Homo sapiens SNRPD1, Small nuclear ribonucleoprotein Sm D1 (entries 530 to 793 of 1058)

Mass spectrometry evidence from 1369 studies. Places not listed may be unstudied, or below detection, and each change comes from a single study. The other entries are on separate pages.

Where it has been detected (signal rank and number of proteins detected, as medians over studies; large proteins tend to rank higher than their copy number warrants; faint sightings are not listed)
- 2-cell embryo  no. 1400 of 6100 (1 study)
- cardiac fibroblasts  no. 1000 of 3200 (2 studies, 670 to 1400)
- A1847 cells  no. 1200 of 4400 (1 study)
- glomeruli  no. 1200 of 3800 (2 studies, 920 to 1400)
- thyroid gland  no. 1200 of 4100 (2 studies, 800 to 1600)
- DAOY cells  no. 1400 of 5900 (2 studies, 710 to 2200)
- colon goblet cells  no. 1500 of 6800 (1 study)
- bronchial epithelial cells (Homo sapiens with Severe acute respiratory syndrome-related coronavirus)  no. 1400 of 5400 (1 study)
- pancreatic duct-like organoids  no. 1400 of 5200 (2 studies, 700 to 2000)
- gingiva  no. 720 of 1400 (1 study)
- SiHa cells  no. 730 of 1400 (1 study)
- triple-negative breast cancer cells  no. 920 of 2300 (1 study)
- bone marrow mesenchymal stromal cells  no. 1300 of 4800 (2 studies, 650 to 2000)
- tumor-associated macrophages  no. 1300 of 4700 (2 studies, 990 to 1700)
- aortic endothelial cells  no. 1500 of 6100 (2 studies, 980 to 2100)
- bronchial epithelial cells  no. 1300 of 4600 (2 studies, 1200 to 1400)
- KGN cells  no. 1300 of 4100 (3 studies, 600 to 2400)
- SK-BR-3 cells  no. 1300 of 4500 (2 studies, 350 to 2300)
- small airway  no. 1000 of 2600 (1 study)
- aortic smooth muscle cells  no. 1400 of 5300 (1 study)
- Hs 766T cells  no. 970 of 2400 (2 studies, 620 to 1300)
- lung  no. 1200 of 3400 (9 studies, middle half 1100 to 1500)
- skin  no. 1200 of 3400 (10 studies, middle half 820 to 1800)
- ileum  no. 1200 of 3500 (1 study)
- gastric tumor tissue immune cells  no. 820 of 1600 (1 study)
- meibomian gland carcinoma cells  no. 1200 of 3800 (1 study)
- A549 cells (Homo sapiens with Severe acute respiratory syndrome coronavirus 2)  no. 1300 of 4100 (4 studies, 540 to 5100)
- dental pulp  no. 600 of 870 (1 study)
- left atrium  no. 1500 of 5300 (1 study)
- midbrain organoids  no. 1600 of 6300 (1 study)
- blood neutrophils  no. 1200 of 3500 (10 studies, middle half 740 to 1300)
- myospheres  no. 1000 of 2500 (1 study)
- dental pulp stem cells  no. 1400 of 4400 (1 study)
- neuroepithelial stem cells  no. 1200 of 3200 (1 study)
- CHP-212 cells  no. 900 of 1900 (1 study)
- 3D intestinal model (Homo sapiens with Entamoeba histolytica)  no. 730 of 1200 (1 study)
- liver  no. 1400 of 4600 (20 studies, middle half 1200 to 1800)
- bronchial epithelial cells (Homo sapiens with Severe acute respiratory syndrome coronavirus 2)  no. 1500 of 5400 (1 study)
- astrocytes (Homo sapiens with Severe acute respiratory syndrome coronavirus 2)  no. 1600 of 5600 (1 study)
- paraganglioma  no. 1200 of 3500 (1 study)
- craniopharyngioma  no. 1300 of 3600 (1 study)
- RERF-LC-KJ cells  no. 1200 of 3300 (1 study)
- breast  no. 1600 of 5900 (3 studies, 770 to 1800)
- maternal-fetal contact region  no. 740 of 1200 (1 study)
- neural stem cell spheroids  no. 1100 of 2600 (1 study)
- A549 cells (Homo sapiens with Human adenovirus C serotype 5)  no. 1600 of 5600 (1 study)
- tubulointerstitium  no. 770 of 1300 (1 study)
- bladder cancer cell lines  no. 1500 of 4900 (1 study)
- BxPC-3 cells  no. 1200 of 3300 (3 studies, 810 to 1200)
- prostate  no. 1100 of 2500 (3 studies, 440 to 1400)
- HMC3 cells  no. 2000 of 8100 (2 studies, 1100 to 2900)
- neuroblastoma cells  no. 1100 of 2700 (2 studies, 250 to 2000)
- SCC-25 cells  no. 1300 of 3300 (1 study)
- BJ-5ta cells  no. 1800 of 6400 (1 study)
- chronic lymphocytic leukemia cells  no. 1300 of 3600 (2 studies, 1100 to 1600)
- kidney tubular epithelial cells  no. 2100 of 9200 (1 study)
- UPMD2 cells  no. 1300 of 3200 (1 study)
- placental villi  no. 1300 of 3200 (1 study)
- bone marrow stromal stem cells  no. 1400 of 3700 (1 study)
- 3D intestinal model  no. 730 of 1100 (1 study)
- urothelial tumoroids  no. 1400 of 3800 (1 study)
- THP-1 cells (Homo sapiens with Mycobacterium marinum)  no. 1200 of 3100 (1 study)
- HEL cells  no. 1700 of 5500 (1 study)
- endometrial organoids  no. 740 of 1100 (1 study)
- retina  no. 1400 of 4100 (2 studies, 810 to 2100)
- differentiated SH-SY5Y cells  no. 830 of 1300 (1 study)
- SiHa cells (Homo sapiens with Human papillomavirus type 16)  no. 1400 of 3900 (1 study)
- nasal epithelium ALI culture (Homo sapiens with Severe acute respiratory syndrome coronavirus 2)  no. 1500 of 4300 (1 study)
- HepaRG cells  no. 1100 of 2200 (3 studies, 920 to 1100)
- urothelial tumor cells  no. 1400 of 3700 (1 study)
- ascending colon  no. 1100 of 2300 (1 study)
- HGEK-16 gingival keratinocytes (Homo sapiens with Aggregatibacter actinomycetemcomitans)  no. 1300 of 3300 (1 study)
- glomerulus  no. 1200 of 2700 (2 studies, 970 to 1500)
- MKN45 cells  no. 1200 of 2400 (1 study)
- trigeminal ganglion  no. 1100 of 2300 (1 study)
- peripheral blood mononuclear cells  no. 1900 of 6300 (3 studies, 440 to 4200)
- low-grade serous ovarian carcinoma cell lines  no. 1700 of 5500 (1 study)
- nasal epithelium ALI culture  no. 1600 of 4300 (1 study)
- visceral adipose tissue  no. 1100 of 2300 (1 study)
- BT-20 cells  no. 1800 of 6000 (2 studies, 160 to 3500)
- HFE145 cells  no. 1200 of 2400 (1 study)
- primary hepatocytes  no. 1800 of 5400 (2 studies, 1700 to 1800)
- left ventricle  no. 1800 of 5600 (4 studies, 1400 to 2900)
- ARPE-19 cells  no. 2000 of 6600 (2 studies, 590 to 3300)
- OCI cells  no. 1300 of 2900 (1 study)
- temporal cortex  no. 1800 of 5300 (1 study)
- sonicate fluid  no. 1300 of 2700 (1 study)
- epithelium overlying fibroblastic foci  no. 1200 of 2500 (1 study)
- MDA-MB-468 cells  no. 1800 of 5400 (4 studies, 530 to 2200)
- skin-derived mast cells  no. 1600 of 4100 (1 study)
- hepatocyte spheroids  no. 1400 of 3200 (3 studies, 930 to 1500)
- hepatocytes  no. 1500 of 3500 (7 studies, 1100 to 1800)
- stem cell-derived islets  no. 1700 of 4700 (1 study)
- kidney cortex  no. 1400 of 3100 (3 studies, 260 to 2100)
- sensorimotor cortex  no. 1400 of 3200 (1 study)
- internal thoracic artery endothelial cells  no. 1400 of 3000 (1 study)
- pericytes  no. 2000 of 6500 (1 study)
- exocrine pancreas  no. 1900 of 5800 (2 studies, 740 to 3100)
- pluripotent stem cell-derived neurons  no. 1600 of 4100 (1 study)
- ovarian carcinoma  no. 1700 of 4400 (1 study)
- lymphoblastoid cells  no. 1500 of 3600 (2 studies, 780 to 2300)
- HGEK-16 gingival keratinocytes (Homo sapiens with Aggregatibacter aphrophilus with Aggregatibacter actinomycetemcomitans)  no. 1500 of 3300 (1 study)
- honeycomb cyst airway  no. 1500 of 3500 (1 study)
- neutrophils  no. 1400 of 3100 (4 studies, 350 to 2000)
- MOLT-4 cells  no. 1900 of 5600 (2 studies, 1600 to 2200)
- middle temporal gyrus  no. 1500 of 3200 (1 study)
- AC16 cells (Homo sapiens with Severe acute respiratory syndrome coronavirus 2)  no. 1700 of 4400 (1 study)
- endothelial cells  no. 1700 of 4300 (1 study)
- bronchoalveolar lavage fluid  no. 1100 of 2000 (3 studies, 1100 to 1200)
- monocytes  no. 1400 of 3000 (3 studies, 690 to 2200)
- BPH1 cells  no. 1000 of 1600 (1 study)
- A-498 cells  no. 1900 of 5300 (2 studies, 850 to 2900)
- ABC-1 cells  no. 1500 of 3300 (1 study)
- cerebral cortex  no. 1600 of 3700 (5 studies, 120 to 2200)
- cancer-associated fibroblasts  no. 2100 of 6700 (2 studies, 830 to 3500)
- GSC456 glioblastoma stem cells  no. 2200 of 7000 (1 study)
- UPMM3 cells  no. 1500 of 3200 (1 study)
- lymphoma cell lines  no. 2500 of 9100 (1 study)
- proximal tubular epithelial cells  no. 2100 of 6400 (1 study)
- olfactory mucosa  no. 1500 of 3300 (1 study)
- iris  no. 1400 of 2800 (1 study)
- lung airway cells  no. 1000 of 1500 (1 study)
- OKF6/TERT1 cells  no. 1700 of 4100 (1 study)
- differentiated neurons  no. 1500 of 3200 (1 study)
- LNCaP-abl cells  no. 1200 of 1900 (1 study)
- muscle-tendon tissue  no. 1500 of 3000 (1 study)
- SEM cells  no. 2400 of 8100 (1 study)
- NALM-6 cells  no. 2400 of 8100 (1 study)
- HGEK-16 gingival keratinocytes  no. 1500 of 3100 (1 study)
- trophoblast stem cells  no. 2000 of 5200 (2 studies, 960 to 3000)
- SF188 cells  no. 1400 of 2800 (1 study)
- pancreatic tumor stroma  no. 1200 of 1900 (1 study)
- Huh7 cells (Homo sapiens with SARS coronavirus)  no. 2200 of 6500 (1 study)
- VL-17A cells  no. 2200 of 6100 (1 study)
- thrombus  no. 1300 of 2300 (1 study)
- cerebellum  no. 1700 of 3700 (5 studies, 1000 to 2100)
- HGEK-16 gingival keratinocytes (Homo sapiens with Aggregatibacter aphrophilus)  no. 1600 of 3300 (1 study)
- SK-N-SH cells (Homo sapiens with Severe acute respiratory syndrome coronavirus 2)  no. 1900 of 4600 (1 study)
- Ishikawa cells  no. 2100 of 5400 (2 studies, 390 to 3800)
- meninges  no. 1600 of 3100 (1 study)
- dermal lymphatic endothelial cells  no. 1900 of 4600 (1 study)
- right atrium  no. 2100 of 5200 (2 studies, 1400 to 2800)
- HCT-15 cells  no. 2200 of 5900 (2 studies, 320 to 4100)
- HK-2 cells (Homo sapiens with Severe acute respiratory syndrome coronavirus 2)  no. 1900 of 4300 (1 study)
- olfactory bulb  no. 1700 of 3300 (1 study)
- dermal microvascular endothelial cells  no. 2400 of 6700 (2 studies, 1100 to 3600)
- synovial fibroblasts  no. 2300 of 6000 (1 study)
- brown adipocytes  no. 1600 of 3100 (1 study)
- pericytes (Homo sapiens with Human immunodeficiency virus 1 with Severe acute respiratory syndrome coronavirus 2)  no. 2400 of 6500 (1 study)
- entorhinal cortex  no. 2000 of 4800 (1 study)
- Hs 578T cells  no. 2200 of 5600 (2 studies, 2200 to 2300)
- HFF-1 cells (Homo sapiens with Monkeypox virus)  no. 1700 of 3000 (1 study)
- kidney tubulointerstitium  no. 2500 of 6800 (1 study)
- MRC-5 cells  no. 1800 of 3500 (1 study)
- pancreatic tumor  no. 2700 of 7600 (3 studies, 1700 to 2900)
- NUGC-4 cells  no. 1500 of 2300 (1 study)
- pancreatic stroma  no. 1400 of 2000 (1 study)
- pericytes (Homo sapiens with Severe acute respiratory syndrome coronavirus 2)  no. 2500 of 6500 (1 study)
- sperm  no. 2200 of 5000 (3 studies, 1000 to 5000)
- UPMM2 cells  no. 1700 of 3000 (1 study)
- epidermis of skin equivalent  no. 1900 of 3700 (1 study)
- tear fluid  no. 1700 of 3100 (2 studies, 1400 to 2000)
- subcutaneous adipose tissue  no. 2000 of 3900 (3 studies, 1200 to 2300)
- heart left ventricle  no. 2100 of 4300 (4 studies, 1600 to 3200)
- U1 cells (Homo sapiens with Human immunodeficiency virus 1)  no. 2500 of 6400 (1 study)
- right atrial appendage  no. 2000 of 3900 (1 study)
- luminal progenitor cells  no. 2400 of 5800 (1 study)
- cartilage chondrocytes  no. 1800 of 3100 (1 study)
- gingival fibroblasts (Homo sapiens with Human alphaherpesvirus 1)  no. 2300 of 5200 (1 study)
- SW1990 cells  no. 2700 of 7000 (1 study)
- metastatic pancreatic ductal adenocarcinoma tumor  no. 2700 of 7000 (1 study)
- temporal lobe  no. 2000 of 3800 (1 study)
- anterior lens capsule  no. 2400 of 5500 (1 study)
- mammary epithelial and breast cancer cell lines  no. 2100 of 4300 (1 study)
- colon submucosa/wall  no. 1800 of 3000 (1 study)
- SNU-C5 cells (Homo sapiens with Escherichia coli)  no. 3100 of 9100 (1 study)
- soleus muscle  no. 2000 of 3600 (1 study)
- CA1 region of hippocampus  no. 2400 of 5300 (1 study)
- 3D bone model  no. 1900 of 3300 (1 study)
- KBM-7 cells  no. 2900 of 7500 (1 study)
- glioblastoma tumor  no. 1900 of 3100 (1 study)
- sputum  no. 1700 of 2600 (1 study)
- hippocampus  no. 2300 of 4700 (2 studies, 2200 to 2400)
- 1BR3-hTERT cells  no. 2900 of 7400 (1 study)
- white matter  no. 1900 of 3100 (2 studies, 1500 to 2300)
- SCaBER cells  no. 2500 of 5400 (1 study)
- WI-38 cells  no. 1700 of 2500 (1 study)
- cholangiocytes  no. 2900 of 7500 (1 study)
- myocardium  no. 1800 of 2800 (1 study)
- substantia nigra  no. 2400 of 4800 (3 studies, 660 to 2400)
- medulla oblongata  no. 1800 of 2900 (1 study)
- MEL202 R625G-DEG cells  no. 3100 of 7900 (1 study)
- mammary xenograft tumor (Homo sapiens with Mus musculus)  no. 3100 of 8100 (1 study)
- Huh7 cells (Homo sapiens with MERS coronavirus)  no. 2900 of 6900 (1 study)
- SGBS preadipocytes  no. 1800 of 2600 (1 study)
- perirhinal cortex  no. 2500 of 4900 (1 study)
- parietal cortex  no. 2200 of 3700 (1 study)
- skeletal muscle  no. 2300 of 4200 (5 studies, 1100 to 2800)
- germinal vesicle oocytes  no. 2800 of 6000 (1 study)
- A549 cells (Homo sapiens with Influenza B virus)  no. 2600 of 5300 (1 study)
- HCCLM3 cells  no. 2800 of 5800 (1 study)
- naive pluripotent stem cells  no. 2400 of 4300 (1 study)
- CD4+CCR6+ T cells  no. 2600 of 5000 (1 study)
- coronary artery smooth muscle cells  no. 2300 of 3700 (2 studies, 2100 to 2400)
- adipocytes  no. 2300 of 3700 (2 studies, 1700 to 2900)
- iPSC-derived neural cells  no. 3400 of 8300 (1 study)
- NCI-H1568 cells  no. 3200 of 7200 (1 study)
- premotor cortex  no. 2300 of 3700 (1 study)
- fibroblasts (Homo sapiens with human cytomegalovirus)  no. 3100 of 6600 (1 study)
- A549-hACE2 cells  no. 3100 of 6700 (1 study)
- GP2d cells  no. 3000 of 6200 (1 study)
- A549-hACE2 cells (Homo sapiens with Severe acute respiratory syndrome coronavirus 2)  no. 3100 of 6700 (1 study)
- HaCaT cells (Homo sapiens with Human alphaherpesvirus 1)  no. 2900 of 5800 (1 study)
- femoral artery  no. 2300 of 3600 (1 study)
- cervical squamous cell carcinoma cells  no. 3100 of 6300 (1 study)
- interventricular septum  no. 2900 of 5400 (1 study)
- TEX cells  no. 3200 of 6800 (1 study)
- BeWo b30 cells  no. 2500 of 4000 (1 study)
- renal proximal tubular epithelial cells (Homo sapiens with BK polyomavirus)  no. 3200 of 6400 (1 study)
- kidney tubules  no. 2800 of 5000 (1 study)
- LM2 cells  no. 3500 of 7400 (1 study)
- differentiated neural progenitor cells  no. 3100 of 5900 (1 study)
- renal proximal tubular epithelial cells  no. 3200 of 6400 (1 study)
- HLE-B3 cells  no. 2800 of 4600 (1 study)
- LNCaP AI cells  no. 3300 of 6700 (1 study)
- SNU-C5 cells  no. 3700 of 8000 (1 study)
- KM12L4a cells  no. 3100 of 5600 (1 study)
- K029A cells  no. 3400 of 6300 (1 study)
- KMS-34 cells  no. 2900 of 4700 (1 study)
- T2 cells  no. 3000 of 4700 (1 study)
- HFFF-TERT fibroblasts (Homo sapiens with human cytomegalovirus)  no. 3300 of 5800 (1 study)
- liver spheroids  no. 3400 of 5900 (1 study)
- HFF cells infected with parasites (Toxoplasma gondii with Homo sapiens)  no. 2800 of 4000 (1 study)
- stem cell-derived cerebral organoids  no. 3400 of 5600 (1 study)
- synovial membrane  no. 3700 of 7000 (1 study)
- ovarian clear cell carcinoma cells  no. 3500 of 6100 (1 study)
- OCI-Ly1 cells  no. 4000 of 7900 (1 study)
- iPSC-derived cardioids  no. 3200 of 4600 (1 study)
- fibroblasts (Homo sapiens with Human betaherpesvirus 5)  no. 3900 of 6900 (1 study)
- MCF7 and T47D cells  no. 4100 of 7400 (1 study)
- giant cell tumor of bone cells  no. 4000 of 7000 (1 study)
- HFFF2 cells (Homo sapiens with Human betaherpesvirus 5)  no. 4000 of 6800 (1 study)
- pleura  no. 3600 of 5500 (1 study)
- KCNR cells  no. 4600 of 8700 (1 study)
- osteosarcoma cells  no. 4100 of 7100 (1 study)
- RC-K8 cells  no. 4400 of 7800 (1 study)
- cultured breast cell line  no. 4200 of 6900 (1 study)
- Flp-In T-REx 293 cells  no. 4600 of 8300 (1 study)
- embryoid bodies  no. 4400 of 7200 (1 study)
- prefrontal cortex  no. 4900 of 8500 (1 study)
- iPSC-derived neuronal cells  no. 4600 of 7600 (1 study)
- HFFF2 cells  no. 4400 of 6700 (1 study)
- THP-1 macrophages (Homo sapiens with Vaccinia virus)  no. 4700 of 7200 (1 study)
- Mast97 cells  no. 5200 of 8700 (1 study)
- MAST109 cells  no. 5200 of 8700 (1 study)
- iPSC-derived retinal pigment epithelium  no. 4900 of 7600 (1 study)
- valve interstitial cells  no. 5100 of 7600 (1 study)

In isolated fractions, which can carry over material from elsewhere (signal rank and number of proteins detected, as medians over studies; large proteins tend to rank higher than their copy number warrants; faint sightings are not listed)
- BEAS-2B cells, nucleus  no. 44 of 3600 (1 study)
- HEK293 cells, nucleus  no. 30 of 1200 (1 study)
- REH cells, nucleus  no. 32 of 1400 (1 study)
- HEK293F cells, nucleus  no. 62 of 5100 (1 study)
- IMR-90 cells, soluble fraction  no. 77 of 7100 (1 study)
- HEK293 cells, Sarkosyl-soluble fraction  no. 54 of 3300 (1 study)
- HEK293 cells, exported nanoparticle-condensate complexes  no. 58 of 2500 (1 study)